Title: FAST kinase leucine-rich domain-containing protein (CHLRE_06g272450v5), Chlamydomonas reinhardtii

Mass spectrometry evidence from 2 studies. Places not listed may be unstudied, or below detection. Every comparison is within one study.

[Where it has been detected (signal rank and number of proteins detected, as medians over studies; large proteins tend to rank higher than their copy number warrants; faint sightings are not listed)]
• cultured cells	rank 7800 of 11000 (1 study)

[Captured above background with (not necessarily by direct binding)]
• HA-tagged uL5 pull-down (chloramphenicol) vs untagged control pull-down, in anti-HA pull-downs from Chlamydomonas reinhardtii cells: quantified only in uL5 chloramphenicol (n=3)
• HA-tagged uS3 pull-down (chloramphenicol) vs wild-type untagged control pull-down, in anti-HA pull-downs from Chlamydomonas reinhardtii cells: quantified only in uS3 chloramphenicol (n=3)